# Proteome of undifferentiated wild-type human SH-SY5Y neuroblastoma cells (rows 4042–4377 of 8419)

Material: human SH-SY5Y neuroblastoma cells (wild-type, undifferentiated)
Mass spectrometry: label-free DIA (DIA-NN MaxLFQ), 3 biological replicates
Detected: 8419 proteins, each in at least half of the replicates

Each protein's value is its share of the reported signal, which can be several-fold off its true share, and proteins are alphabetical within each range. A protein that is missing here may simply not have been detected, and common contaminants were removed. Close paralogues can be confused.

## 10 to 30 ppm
AAR2
ACBD5
ACY1
ACYP2
AGO2
AGTRAP
AIFM2
AKAP13
AKAP17A
AKT1S1
AKT2
AKT3
ALAS1
ALKBH4
ANAPC4
ANAPC5
ANGEL2
ANKRD17
AP1S2
AP3M2
APH1A
APLP2
APTX
ARAP1
ARSB
ASF1A
ASMTL
ATE1
ATG12
ATP2C1
ATPAF1
AVL9
B2M
B4GAT1
BAZ1A
BAZ2A
BCKDHB
BID
BPGM
BPTF
BRAF
BUD13
C17orf75
CAAP1
CARMIL2
CBR4
CC2D1A
CCDC134
CCDC43
CCDC59
CCNT2
CD9
CDC34
CDC42BPA
CDC42SE1
CDKN1A
CDR2L
CEP250
CEP97
CERS5
CERS6
CERT1
CHAC2
CISD3
CLN5
CNNM3
COMMD2
CPS1
CST3
CTSH
CUSTOS
CXXC1
DCAF6
DDX49
DES
DNAJB2
DOCK4
DTD1
DTX3L
DUS1L
EBP
ECI1
EHMT1
EHMT2
EML1
ENG
EPB41
EPC1
EPN2
ERLEC1
ESF1
EXOSC3
FAM32A
FAR1
FBLN5
FKBP15
FMC1
FMR1
FOXP1
FRMD8
FRYL
FSAF1
GAB1
GAB2
GCC2
GGA3
GNA12
GOLT1B
GPALPP1
GPANK1
GPR107
GRB14
GUCY1B1
HAUS8
HDAC4
HDGFL3
HEATR3
HELLS
HELZ
HERC2
HMGCS1
HSPA1L
IDI1
IKBKG
INPP5K
INTS1
INTS13
INTS15
IRAK1
ISY1
ITPR2
ITSN2
KEAP1
KIAA1549L
KIF22
KLHDC4
KTI12
LACTB
LANCL2
LENG8
LGMN
LIFR
LPGAT1
LRCH1
LRRC17
MAGED1
MAN1B1
MAP3K7
MB21D2
MBNL2
MDC1
MELTF
MEX3A
MFN1
MMP14
MORC2
MRPL42
MRPL46
MRPL57
MSRB2
MT-CO2
MTM1
MTMR2
MVK
NDUFA11
NDUFA4
NDUFA5
NDUFB6
NFAT5
NIPBL
NMNAT1
NOP9
NPM3
NRBF2
NSMCE4A
NUDT11
NUDT12
NUDT4B
ODR4
ORC3
OSBPL5
OTUD4
PACC1
PALS1
PARVB
PDCD2
PDF
PDK1
PDLIM3
PDPK1
PEAK1
PECR
PEX16
PFKFB3
PHC1
PIEZO1
PIK3R4
PIP4K2B
PLCD1
PLPP1
PNISR
PNPLA2
POLA1
POLD3
POLE
POLR1D
POLR3B
POLR3D
POLR3E
POMK
PPHLN1
PPP1R11
PPP1R12C
PPP1R3F
PRAME
PRRC2B
PTDSS2
PTEN
PTGS1
PTK2
PTRHD1
PTTG1IP
QTRT1
RAB27B
RAB2B
RAD18
RAD54L2
RAI1
RARS2
RBFOX2
RBM19
RBM7
RBPMS
RECK
RETREG3
RFX1
RGS10
RHBDD2
RIDA
RIF1
RNF114
RPUSD2
SAMD4B
SCFD2
SDC4
SELENOT
SERINC3
SETD2
SFSWAP
SH2B1
SHPK
SIRT1
SLC16A3
SLC38A1
SLC38A10
SLC67A1
SMPD1
SNX8
SP100
SPART
SPATS2
SPECC1
SREK1
SRFBP1
SSH3
SSU72
SSX2IP
STAM2
STEAP3
STX6
STXBP4
SYF2
SYNJ2
SYNJ2BP
SYT11
TAF6
TAF7
TAMM41
TAOK1
TASOR
TBC1D10B
TBC1D17
TBC1D9B
TDRD7
THG1L
THOC7
TMED8
TMEM115
TMEM237
TMF1
TMLHE
TOMM20
TOR4A
TRAF2
TRAPPC11
TRIM21
TRMT1
TRRAP
TTC39C
TUBGCP4
TUSC2
UBP1
UCKL1
UEVLD
UHRF2
ULK3
UPF3B
UQCC1
UQCC2
USP19
USP34
USP4
VAV2
WAPL
WDR81
WFS1
XPC
XXYLT1
ZBTB41
ZCCHC3
ZCCHC8
ZFAND6
ZFP36L2
ZFYVE1
ZFYVE19
ZHX1
ZMYM3
ZNF24
ZNF250
ZNF384
ZNF521
ZNF593
ZNF8
ZSWIM8
ZWILCH
ZYG11B